# Intestinal crypt proteome after epithelial Stard7 deletion in Apc Min mice

Stard7 is a START-domain lipid transfer protein that moves phosphatidylcholine from the endoplasmic reticulum to mitochondria. Its loss impairs mitochondrial respiration. In this comparison, Stard7 was deleted in intestinal epithelial cells with Villin-Cre in mice carrying the Apc Min allele, which drives Wnt-dependent intestinal tumours. Crypts from these 100-day-old mice were compared with those of floxed controls without deletion.

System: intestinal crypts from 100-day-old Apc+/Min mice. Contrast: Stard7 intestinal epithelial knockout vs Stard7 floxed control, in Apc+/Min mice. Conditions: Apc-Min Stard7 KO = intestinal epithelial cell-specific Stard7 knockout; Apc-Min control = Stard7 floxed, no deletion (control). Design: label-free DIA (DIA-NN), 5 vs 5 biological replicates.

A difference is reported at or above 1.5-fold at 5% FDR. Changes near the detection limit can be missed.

Of 4093 proteins compared, 35 were higher and 25 lower in “Apc-Min Stard7 KO” than in “Apc-Min control”.

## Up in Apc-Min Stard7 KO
- S100a9 – Protein S100-A9 [P31725] [23×, 5/5 agree]
- Camp – Cathelicidin antimicrobial peptide [P51437] [14×, 5/5 agree]
- Lyz1 – Lysozyme C-1 [P17897] [5.7×, 5/5 agree]
- Aldh1l2 – Mitochondrial 10-formyltetrahydrofolate dehydrogenase [Q8K009] [4.2×, 5/5 agree]
- Mthfd2 – Bifunctional methylenetetrahydrofolate dehydrogenase/cyclohydrolase, mitochondrial [P18155] [3.5×, 5/5 agree]
- Psat1 – Phosphoserine aminotransferase [Q99K85] [3.5×, 5/5 agree]
- Best2 – Bestrophin-2 [Q8BGM5] [3.3×, 5/5 agree]
- Stom – Stomatin [P54116] [3.3×, 5/5 agree]
- Il1rn – Interleukin-1 receptor antagonist protein [P25085] [3×, 5/5 agree]
- Gk – Glycerol kinase [Q64516] [3×, 4/4 agree]
- B3gnt7 – UDP-GlcNAc:betaGal beta-1,3-N-acetylglucosaminyltransferase 7 [Q8K0J2] [2.9×, 5/5 agree]
- Saa1 – Serum amyloid A-1 protein [P05366] [2.5×, 5/5 agree]
- Ccn3 – CCN family member 3 [Q64299] [2.4×, 5/5 agree]
- Anxa3 – Annexin A3 [O35639] [2.3×, 5/5 agree]
- Shmt2 – Serine hydroxymethyltransferase, mitochondrial [Q9CZN7] [2.2×, 5/5 agree]
- Lpo – Lactoperoxidase [Q5SW46] [2.1×, 5/5 agree]
- Slc7a5 – Large neutral amino acids transporter small subunit 1 [Q9Z127] [2.1×, 5/5 agree]
- Alcam – CD166 antigen [Q61490] [1.9×, 5/5 agree]
- Hoxb13 – Homeobox protein Hox-B13 [P70321] [1.9×, 5/5 agree]
- Gaa – Lysosomal alpha-glucosidase [P70699] [1.9×, 5/5 agree]
- Rcc2 – Protein RCC2 [Q8BK67] [1.9×, 5/5 agree]
- Gsta3 – Glutathione S-transferase A3 [P30115] [1.9×, 5/5 agree]
- St6galnac6 – Alpha-N-acetylgalactosaminide alpha-2,6-sialyltransferase 6 [Q9JM95] [1.9×, 5/5 agree]
- Psph – Phosphoserine phosphatase [Q99LS3] [1.9×, 5/5 agree]
- Phgdh – D-3-phosphoglycerate dehydrogenase [Q61753] [1.9×, 5/5 agree]
- Vamp8 – Vesicle-associated membrane protein 8 [O70404] [1.8×, 5/5 agree]
- Aldh18a1 – Delta-1-pyrroline-5-carboxylate synthase [Q9Z110] [1.8×, 5/5 agree]
- Ppp1ca – Serine/threonine-protein phosphatase PP1-alpha catalytic subunit [P62137] [1.8×, 5/5 agree]
- Yars1 – Tyrosine--tRNA ligase, cytoplasmic [Q91WQ3] [1.8×, 5/5 agree]
- Sh3bgrl3 – SH3 domain-binding glutamic acid-rich-like protein 3 [Q91VW3] [1.7×, 5/5 agree]
- Gal3st2 – Galactose-3-O-sulfotransferase 2 [Q6XQH0] [1.6×, 5/5 agree]
- Gars1 – Glycine--tRNA ligase [Q9CZD3] [1.6×, 5/5 agree]
- Hspa9 – Stress-70 protein, mitochondrial [P38647] [1.6×, 5/5 agree]

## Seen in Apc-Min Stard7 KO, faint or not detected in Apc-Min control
- Mpo – Myeloperoxidase [P11247] [4/5 replicates]
- Clca4b – Chloride channel accessory 4B [Q3UW98] [5/5 replicates]

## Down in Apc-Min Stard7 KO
- Fmo5 – Flavin-containing monooxygenase 5 [P97872] [2.8×, 5/5 agree]
- Dclk1 – Serine/threonine-protein kinase DCLK1 [Q9JLM8] [2.3×, 4/4 agree]
- Kbtbd11 – Kelch repeat and BTB domain-containing protein 11 [Q8BNW9] [2.3×, 5/5 agree]
- Sult1a1 – Sulfotransferase 1A1 [P52840] [2.3×, 5/5 agree]
- Rtf1 – RNA polymerase-associated protein RTF1 homolog [A2AQ19] [2×, 5/5 agree]
- Cyp2c65 – Cytochrome P450, family 2, subfamily c, polypeptide 65 [Q148B1] [1.9×, 5/5 agree]
- Glipr2 – Golgi-associated plant pathogenesis-related protein 1 [Q9CYL5] [1.9×, 5/5 agree]
- Coq6 – Ubiquinone biosynthesis monooxygenase COQ6, mitochondrial [Q8R1S0] [1.9×, 5/5 agree]
- Ndufb10 – NADH dehydrogenase [ubiquinone] 1 beta subcomplex subunit 10 [Q9DCS9] [1.9×, 5/5 agree]
- Ugdh – UDP-glucose 6-dehydrogenase [O70475] [1.8×, 5/5 agree]
- Ndufb4 – NADH dehydrogenase [ubiquinone] 1 beta subcomplex subunit 4 [Q9CQC7] [1.8×, 5/5 agree]
- Chchd7 – Coiled-coil-helix-coiled-coil-helix domain-containing protein 7 [Q8K2Q5] [1.8×, 5/5 agree]
- Arl3 – ADP-ribosylation factor-like protein 3 [Q9WUL7] [1.8×, 5/5 agree]
- Cox16 – Cytochrome c oxidase assembly protein COX16 homolog, mitochondrial [Q9CR63] [1.8×, 5/5 agree]
- Mep1a – Meprin A subunit alpha [P28825] [1.7×, 5/5 agree]
- Tppp3 – Tubulin polymerization-promoting protein family member 3 [Q9CRB6] [1.7×, 5/5 agree]
- Igf2bp2 – Insulin-like growth factor 2 mRNA-binding protein 2 [Q5SF07] [1.7×, 5/5 agree]
- Tmem256 – Transmembrane protein 256 [Q5F285] [1.7×, 5/5 agree]
- Ndufaf2 – NADH dehydrogenase [ubiquinone] 1 alpha subcomplex assembly factor 2 [Q59J78] [1.7×, 5/5 agree]
- B4galnt1 – Beta-1,4 N-acetylgalactosaminyltransferase 1 [Q09200] [1.7×, 5/5 agree]
- Ndufb7 – NADH dehydrogenase [ubiquinone] 1 beta subcomplex subunit 7 [Q9CR61] [1.7×, 5/5 agree]
- Uqcrq – Cytochrome b-c1 complex subunit 8 [Q9CQ69] [1.6×, 5/5 agree]
- Ndufb1 – NADH dehydrogenase [ubiquinone] 1 beta subcomplex subunit 1 [P0DN34] [1.6×, 5/5 agree]
- Ndufa12 – NADH dehydrogenase [ubiquinone] 1 alpha subcomplex subunit 12 [Q7TMF3] [1.5×, 5/5 agree]
- Ndufa8 – NADH dehydrogenase [ubiquinone] 1 alpha subcomplex subunit 8 [Q9DCJ5] [1.5×, 5/5 agree]

Serine biosynthesis and one-carbon enzymes are higher after Stard7 deletion, including Phgdh, Psat1, Psph, Shmt2, Mthfd2 and Aldh1l2. Several Complex I subunits (Ndufb10, Ndufb4, Ndufb7, Ndufa12) are lower, consistent with mitochondrial stress. The strongest increases are neutrophil and antimicrobial proteins such as S100a9, Camp and myeloperoxidase, which likely reflect immune cell infiltration into the preparation rather than epithelial expression.